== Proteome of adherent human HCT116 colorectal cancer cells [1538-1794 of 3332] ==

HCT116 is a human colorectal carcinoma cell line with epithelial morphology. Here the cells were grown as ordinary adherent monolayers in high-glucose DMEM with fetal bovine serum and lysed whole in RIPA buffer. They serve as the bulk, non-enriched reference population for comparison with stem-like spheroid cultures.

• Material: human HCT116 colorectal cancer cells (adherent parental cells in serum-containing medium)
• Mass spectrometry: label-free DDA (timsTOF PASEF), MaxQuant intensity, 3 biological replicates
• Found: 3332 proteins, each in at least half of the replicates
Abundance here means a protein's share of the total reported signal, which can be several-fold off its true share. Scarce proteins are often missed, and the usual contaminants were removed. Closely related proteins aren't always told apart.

1538. LMAN2 Vesicular integral-membrane protein VIP36 [82 ppm]
1539. COPS8 COP9 signalosome complex subunit 8 [82 ppm]
1540. KDM1A Lysine-specific histone demethylase 1A [82 ppm]
1541. GIT1 ARF GTPase-activating protein GIT1 [81 ppm]
1542. MAPK14 Mitogen-activated protein kinase 14 [81 ppm]
1543. GPRC5A Retinoic acid-induced protein 3 [81 ppm]
1544. ACAT2 Acetyl-CoA acetyltransferase, cytosolic [81 ppm]
1545. AP1M1 AP-1 complex subunit mu-1 [81 ppm]
1546. PHF6 PHD finger protein 6 [81 ppm]
1547. CD81 CD81 antigen [81 ppm]
1548. MESD LRP chaperone MESD [81 ppm]
1549. RECQL ATP-dependent DNA helicase Q1 [81 ppm]
1550. MIX23 Protein MIX23 [80 ppm]
1551. DDAH1 N(G),N(G)-dimethylarginine dimethylaminohydrolase 1 [80 ppm]
1552. TRNT1 CCA tRNA nucleotidyltransferase 1, mitochondrial [80 ppm]
1553. COQ9 Ubiquinone biosynthesis protein COQ9, mitochondrial [80 ppm]
1554. DDX49 Probable ATP-dependent RNA helicase DDX49 [80 ppm]
1555. IER3IP1 Immediate early response 3-interacting protein 1 [79 ppm]
1556. MAOB Amine oxidase [flavin-containing] B [79 ppm]
1557. WDR82 WD repeat-containing protein 82 [79 ppm]
1558. UTP11 Probable U3 small nucleolar RNA-associated protein 11 [79 ppm]
1559. SAAL1 Protein SAAL1 [79 ppm]
1560. CEBPZ CCAAT/enhancer-binding protein zeta [79 ppm]
1561. SSBP1 Single-stranded DNA-binding protein, mitochondrial [79 ppm]
1562. NSA2 Ribosome biogenesis protein NSA2 homolog [79 ppm]
1563. DCAF13 DDB1- and CUL4-associated factor 13 [79 ppm]
1564. FANCI Fanconi anemia group I protein [79 ppm]
1565. EIF2B1 Translation initiation factor eIF2B subunit alpha [79 ppm]
1566. VPS4B Vacuolar protein sorting-associated protein 4B [79 ppm]
1567. ISG15 Ubiquitin-like protein ISG15 [79 ppm]
1568. UTP20 Small subunit processome component 20 homolog [79 ppm]
1569. BAG6 Large proline-rich protein BAG6 [78 ppm]
1570. GNE Bifunctional UDP-N-acetylglucosamine 2-epimerase/N-acetylmannosamine kinase [78 ppm]
1571. NOP53 Ribosome biogenesis protein NOP53 [78 ppm]
1572. POLR1C DNA-directed RNA polymerases I and III subunit RPAC1 [78 ppm]
1573. PDXK Pyridoxal kinase [78 ppm]
1574. XPO7 Exportin-7 [78 ppm]
1575. GNPDA1 Glucosamine-6-phosphate deaminase 1 [78 ppm]
1576. FAHD1 Oxaloacetate tautomerase FAHD1, mitochondrial [78 ppm]
1577. CPSF3 Cleavage and polyadenylation specificity factor subunit 3 [78 ppm]
1578. CTSB Cathepsin B [78 ppm]
1579. ARPC5 Actin-related protein 2/3 complex subunit 5 [78 ppm]
1580. TST Thiosulfate sulfurtransferase [77 ppm]
1581. GNL1 Guanine nucleotide-binding protein-like 1 [77 ppm]
1582. PBDC1 Protein PBDC1 [77 ppm]
1583. TRIM33 E3 ubiquitin-protein ligase TRIM33 [77 ppm]
1584. NUP153 Nuclear pore complex protein Nup153 [77 ppm]
1585. TRMT112 Multifunctional methyltransferase subunit TRM112-like protein [77 ppm]
1586. SAP30BP SAP30-binding protein [77 ppm]
1587. TPM1 Tropomyosin alpha-1 chain [77 ppm]
1588. DPM1 Dolichol-phosphate mannosyltransferase subunit 1 [77 ppm]
1589. COX17 Cytochrome c oxidase copper chaperone [77 ppm]
1590. TSNAX Translin-associated protein X [77 ppm]
1591. PDCD10 Programmed cell death protein 10 [77 ppm]
1592. NCLN BOS complex subunit NCLN [77 ppm]
1593. PTBP3 Polypyrimidine tract-binding protein 3 [76 ppm]
1594. UBA5 Ubiquitin-like modifier-activating enzyme 5 [76 ppm]
1595. MAT2B Methionine adenosyltransferase 2 subunit beta [76 ppm]
1596. PRPSAP1 Phosphoribosyl pyrophosphate synthase-associated protein 1 [76 ppm]
1597. YARS2 Tyrosine--tRNA ligase, mitochondrial [76 ppm]
1598. GDF15 Growth/differentiation factor 15 [76 ppm]
1599. DPYSL3 Dihydropyrimidinase-related protein 3 [76 ppm]
1600. CPT2 Carnitine O-palmitoyltransferase 2, mitochondrial [76 ppm]
1601. DNAJC11 DnaJ homolog subfamily C member 11 [76 ppm]
1602. NT5C2 Cytosolic purine 5'-nucleotidase [76 ppm]
1603. ANAPC7 Anaphase-promoting complex subunit 7 [76 ppm]
1604. FOXK1 Forkhead box protein K1 [76 ppm]
1605. HMGCS1 Hydroxymethylglutaryl-CoA synthase, cytoplasmic [75 ppm]
1606. LPCAT1 Lysophosphatidylcholine acyltransferase 1 [75 ppm]
1607. BAG3 BAG family molecular chaperone regulator 3 [75 ppm]
1608. QDPR Dihydropteridine reductase [75 ppm]
1609. SH3BGRL3 SH3 domain-binding glutamic acid-rich-like protein 3 [75 ppm]
1610. DYNC1LI1 Cytoplasmic dynein 1 light intermediate chain 1 [75 ppm]
1611. P4HA1 Prolyl 4-hydroxylase subunit alpha-1 [75 ppm]
1612. PDXP Chronophin [75 ppm]
1613. SERPINB9 Serpin B9 [75 ppm]
1614. CARHSP1 Calcium-regulated heat-stable protein 1 [75 ppm]
1615. GEMIN4 Gem-associated protein 4 [75 ppm]
1616. ADNP Activity-dependent neuroprotector homeobox protein [75 ppm]
1617. DHX38 Pre-mRNA-splicing factor ATP-dependent RNA helicase PRP16 [74 ppm]
1618. MARCKSL1 MARCKS-related protein [74 ppm]
1619. SEC24C Protein transport protein Sec24C [74 ppm]
1620. EGFR Epidermal growth factor receptor [74 ppm]
1621. UBA3 NEDD8-activating enzyme E1 catalytic subunit [74 ppm]
1622. MBNL1 Muscleblind-like protein 1 [74 ppm]
1623. MRPL44 Large ribosomal subunit protein mL44 [74 ppm]
1624. SARS2 Serine--tRNA ligase, mitochondrial [74 ppm]
1625. RPL36AL/RPL36A Ribosomal protein eL42-like [74 ppm]
1626. PPIG Peptidyl-prolyl cis-trans isomerase G [74 ppm]
1627. CLPX ATP-dependent clpX-like chaperone, mitochondrial [74 ppm]
1628. UBLCP1 Ubiquitin-like domain-containing CTD phosphatase 1 [74 ppm]
1629. KRR1 KRR1 small subunit processome component homolog [74 ppm]
1630. NRDC Nardilysin [73 ppm]
1631. NUP85 Nuclear pore complex protein Nup85 [73 ppm]
1632. RPAP3 RNA polymerase II-associated protein 3 [73 ppm]
1633. ZC3H18 Zinc finger CCCH domain-containing protein 18 [73 ppm]
1634. TERF2IP Telomeric repeat-binding factor 2-interacting protein 1 [73 ppm]
1635. UTP18 U3 small nucleolar RNA-associated protein 18 homolog [73 ppm]
1636. RBM42 RNA-binding protein 42 [73 ppm]
1637. PGLS 6-phosphogluconolactonase [73 ppm]
1638. LIN7C Protein lin-7 homolog C [72 ppm]
1639. ADAM17 Disintegrin and metalloproteinase domain-containing protein 17 [72 ppm]
1640. TRIM32 E3 ubiquitin-protein ligase TRIM32 [72 ppm]
1641. CLTA Clathrin light chain A [72 ppm]
1642. PFDN2 Prefoldin subunit 2 [72 ppm]
1643. HACD3 Very-long-chain (3R)-3-hydroxyacyl-CoA dehydratase 3 [72 ppm]
1644. ARHGAP1 Rho GTPase-activating protein 1 [72 ppm]
1645. MRPL11 Large ribosomal subunit protein uL11m [72 ppm]
1646. DLG1 Disks large homolog 1 [72 ppm]
1647. EIF2D Eukaryotic translation initiation factor 2D [72 ppm]
1648. XAB2 Pre-mRNA-splicing factor SYF1 [72 ppm]
1649. PARP4 Protein mono-ADP-ribosyltransferase PARP4 [72 ppm]
1650. RFC4 Replication factor C subunit 4 [72 ppm]
1651. ARHGAP18 Rho GTPase-activating protein 18 [71 ppm]
1652. EPHX1 Epoxide hydrolase 1 [71 ppm]
1653. FAU Ubiquitin-like FUBI-ribosomal protein eS30 fusion protein [71 ppm]
1654. NAE1 NEDD8-activating enzyme E1 regulatory subunit [71 ppm]
1655. RAP1GDS1 Rap1 GTPase-GDP dissociation stimulator 1 [71 ppm]
1656. MSH2 DNA mismatch repair protein Msh2 [71 ppm]
1657. COLGALT1 Procollagen galactosyltransferase 1 [71 ppm]
1658. AGK Acylglycerol kinase, mitochondrial [71 ppm]
1659. COA4 Cytochrome c oxidase assembly factor 4 homolog, mitochondrial [71 ppm]
1660. USP9X Ubiquitin carboxyl-terminal hydrolase 9X [71 ppm]
1661. CAB39 Calcium-binding protein 39 [71 ppm]
1662. GATAD2B Transcriptional repressor p66-beta [71 ppm]
1663. TXNDC17 Thioredoxin domain-containing protein 17 [71 ppm]
1664. SQSTM1 Sequestosome-1 [71 ppm]
1665. DNAJA3 DnaJ homolog subfamily A member 3, mitochondrial [71 ppm]
1666. KITLG Kit ligand [71 ppm]
1667. RPL7L1 Ribosomal protein uL30-like [71 ppm]
1668. BCAS2 Pre-mRNA-splicing factor SPF27 [71 ppm]
1669. CWF19L1 CWF19-like protein 1 [70 ppm]
1670. NOP14 Nucleolar protein 14 [70 ppm]
1671. ACBD3 Golgi resident protein GCP60 [70 ppm]
1672. TRIP6 Thyroid receptor-interacting protein 6 [70 ppm]
1673. LRWD1 Leucine-rich repeat and WD repeat-containing protein 1 [70 ppm]
1674. LACTB2 Endoribonuclease LACTB2 [70 ppm]
1675. FXR2 RNA-binding protein FXR2 [70 ppm]
1676. SDHB Succinate dehydrogenase [ubiquinone] iron-sulfur subunit, mitochondrial [70 ppm]
1677. CNN2 Calponin-2 [70 ppm]
1678. GNG12 Guanine nucleotide-binding protein G(I)/G(S)/G(O) subunit gamma-12 [70 ppm]
1679. MRPL2 Large ribosomal subunit protein uL2m [69 ppm]
1680. TPX2 Targeting protein for Xklp2 [69 ppm]
1681. ATXN2L Ataxin-2-like protein [69 ppm]
1682. PLPBP Pyridoxal phosphate homeostasis protein [69 ppm]
1683. PHPT1 14 kDa phosphohistidine phosphatase [69 ppm]
1684. RBM22 Pre-mRNA-splicing factor RBM22 [69 ppm]
1685. ATG2B Autophagy-related protein 2 homolog B [69 ppm]
1686. ACOT9 Acyl-coenzyme A thioesterase 9, mitochondrial [69 ppm]
1687. SELENOI Ethanolaminephosphotransferase 1 [69 ppm, seen in 2 of 3]
1688. CPSF1 Cleavage and polyadenylation specificity factor subunit 1 [69 ppm]
1689. F11R Junctional adhesion molecule A [69 ppm]
1690. CELF1 CUGBP Elav-like family member 1 [68 ppm]
1691. UCK2 Uridine-cytidine kinase 2 [68 ppm]
1692. LLGL1 Lethal(2) giant larvae protein homolog 1 [68 ppm]
1693. UBR5 E3 ubiquitin-protein ligase UBR5 [68 ppm]
1694. PPA2 Inorganic pyrophosphatase 2, mitochondrial [68 ppm]
1695. MET Hepatocyte growth factor receptor [68 ppm]
1696. RAB3GAP1 Rab3 GTPase-activating protein catalytic subunit [68 ppm]
1697. DHX16 Pre-mRNA-splicing factor ATP-dependent RNA helicase DHX16 [68 ppm]
1698. CCDC86 Coiled-coil domain-containing protein 86 [68 ppm]
1699. RNF20 E3 ubiquitin-protein ligase BRE1A [68 ppm]
1700. CLTB Clathrin light chain B [68 ppm]
1701. HMGN1 Non-histone chromosomal protein HMG-14 [68 ppm]
1702. CSRP1 Cysteine and glycine-rich protein 1 [68 ppm]
1703. PGRMC2 Membrane-associated progesterone receptor component 2 [68 ppm]
1704. CTCF Transcriptional repressor CTCF [68 ppm]
1705. SEC61A1 Protein transport protein Sec61 subunit alpha isoform 1 [68 ppm]
1706. MRPL39 Large ribosomal subunit protein mL39 [67 ppm]
1707. TTN Titin [67 ppm]
1708. SAR1A Small COPII coat GTPase SAR1A [67 ppm]
1709. SFXN3 Sideroflexin-3 [67 ppm]
1710. HCCS Holocytochrome c-type synthase [67 ppm]
1711. NAA25 N-alpha-acetyltransferase 25, NatB auxiliary subunit [67 ppm]
1712. ACSF3 Malonate--CoA ligase ACSF3, mitochondrial [67 ppm]
1713. BZW1 eIF5-mimic protein 2 [67 ppm]
1714. MYO1E Unconventional myosin-Ie [67 ppm]
1715. CDCP1 CUB domain-containing protein 1 [67 ppm]
1716. SRPRB Signal recognition particle receptor subunit beta [67 ppm]
1717. RAB1B Ras-related protein Rab-1B [66 ppm]
1718. PPP6C Serine/threonine-protein phosphatase 6 catalytic subunit [66 ppm]
1719. UROD Uroporphyrinogen decarboxylase [66 ppm]
1720. PSMD7 26S proteasome non-ATPase regulatory subunit 7 [66 ppm]
1721. USP15 Ubiquitin carboxyl-terminal hydrolase 15 [66 ppm]
1722. OXSR1 Serine/threonine-protein kinase OSR1 [66 ppm]
1723. SDF4 45 kDa calcium-binding protein [66 ppm]
1724. SMARCD2 SWI/SNF-related matrix-associated actin-dependent regulator of chromatin subfamily D member 2 [66 ppm]
1725. SLC4A1AP Kanadaptin [66 ppm]
1726. UBTF Nucleolar transcription factor 1 [66 ppm]
1727. AK4 Adenylate kinase 4, mitochondrial [66 ppm]
1728. NOP16 Nucleolar protein 16 [66 ppm]
1729. GBF1 Golgi-specific brefeldin A-resistance guanine nucleotide exchange factor 1 [66 ppm]
1730. PFDN6 Prefoldin subunit 6 [66 ppm]
1731. HSPBP1 Hsp70-binding protein 1 [66 ppm]
1732. HLA-C HLA class I histocompatibility antigen, C alpha chain [65 ppm]
1733. TOR1AIP1 Torsin-1A-interacting protein 1 [65 ppm]
1734. RAD21 Double-strand-break repair protein rad21 homolog [65 ppm]
1735. FIP1L1 Pre-mRNA 3'-end-processing factor FIP1 [65 ppm]
1736. ATL3 Atlastin-3 [65 ppm]
1737. PRRC1 Protein PRRC1 [65 ppm]
1738. ESYT2 Extended synaptotagmin-2 [65 ppm]
1739. SNX3 Sorting nexin-3 [65 ppm]
1740. CRK Adapter molecule crk [65 ppm]
1741. NDUFA6 NADH dehydrogenase [ubiquinone] 1 alpha subcomplex subunit 6 [65 ppm]
1742. TP53BP1 TP53-binding protein 1 [65 ppm]
1743. SMC4 Structural maintenance of chromosomes protein 4 [65 ppm]
1744. CZIB CXXC motif containing zinc binding protein [65 ppm]
1745. NELFCD Negative elongation factor C/D [65 ppm]
1746. PACSIN3 Protein kinase C and casein kinase substrate in neurons protein 3 [65 ppm]
1747. NLRP2 NACHT, LRR and PYD domains-containing protein 2 [65 ppm]
1748. BCAP31 B-cell receptor-associated protein 31 [65 ppm]
1749. SETDB1 Histone-lysine N-methyltransferase SETDB1 [65 ppm, seen in 2 of 3]
1750. CPSF2 Cleavage and polyadenylation specificity factor subunit 2 [64 ppm]
1751. DFFA DNA fragmentation factor subunit alpha [64 ppm]
1752. PPIL3 Peptidyl-prolyl cis-trans isomerase-like 3 [64 ppm]
1753. NDUFA2 NADH dehydrogenase [ubiquinone] 1 alpha subcomplex subunit 2 [64 ppm]
1754. TSG101 Tumor susceptibility gene 101 protein [64 ppm]
1755. NIPSNAP1 Protein NipSnap homolog 1 [63 ppm]
1756. CDK9 Cyclin-dependent kinase 9 [63 ppm]
1757. ATXN2 Ataxin-2 [63 ppm]
1758. TMED5 Transmembrane emp24 domain-containing protein 5 [63 ppm]
1759. NOL3 Nucleolar protein 3 [63 ppm]
1760. CNOT9 CCR4-NOT transcription complex subunit 9 [63 ppm]
1761. MYDGF Myeloid-derived growth factor [63 ppm]
1762. MISP Mitotic interactor and substrate of PLK1 [63 ppm]
1763. PSMD9 26S proteasome non-ATPase regulatory subunit 9 [63 ppm]
1764. CLPB Mitochondrial disaggregase [63 ppm]
1765. SAP18 Histone deacetylase complex subunit SAP18 [63 ppm]
1766. MYO1D Unconventional myosin-Id [62 ppm]
1767. IPO11 Importin-11 [62 ppm]
1768. DPY30 Protein dpy-30 homolog [62 ppm]
1769. RBM4/RBM4B RNA-binding protein 4 [62 ppm]
1770. UACA Uveal autoantigen with coiled-coil domains and ankyrin repeats [62 ppm, seen in 2 of 3]
1771. NLE1 Notchless protein homolog 1 [62 ppm]
1772. STAU1 Double-stranded RNA-binding protein Staufen homolog 1 [62 ppm]
1773. TIMM23B/TIMM23 Mitochondrial import inner membrane translocase subunit Tim23B [62 ppm]
1774. OGA Protein O-GlcNAcase [62 ppm]
1775. SEPHS1 Selenide, water dikinase 1 [62 ppm]
1776. TCF25 Ribosome quality control complex subunit TCF25 [62 ppm]
1777. SCYL1 N-terminal kinase-like protein [62 ppm]
1778. CTBP1 C-terminal-binding protein 1 [61 ppm]
1779. SMARCE1 SWI/SNF-related matrix-associated actin-dependent regulator of chromatin subfamily E member 1 [61 ppm]
1780. CNOT3 CCR4-NOT transcription complex subunit 3 [61 ppm]
1781. GLRX5 Glutaredoxin-related protein 5, mitochondrial [61 ppm]
1782. MANF Mesencephalic astrocyte-derived neurotrophic factor [61 ppm]
1783. MARK3 MAP/microtubule affinity-regulating kinase 3 [61 ppm]
1784. DDAH2 Putative hydrolase DDAH2 [61 ppm]
1785. HLA-B HLA class I histocompatibility antigen, B alpha chain [61 ppm]
1786. PPP1R10 Serine/threonine-protein phosphatase 1 regulatory subunit 10 [61 ppm]
1787. RAP2B Ras-related protein Rap-2b [61 ppm]
1788. VPS29 Vacuolar protein sorting-associated protein 29 [61 ppm]
1789. ARPP19 cAMP-regulated phosphoprotein 19 [61 ppm]
1790. BRAT1 Integrator complex assembly factor BRAT1 [61 ppm]
1791. RING1 E3 ubiquitin-protein ligase RING1 [61 ppm]
1792. ST14 Suppressor of tumorigenicity 14 protein [60 ppm]
1793. DR1 Protein Dr1 [60 ppm]
1794. SCRIB Protein scribble homolog [60 ppm]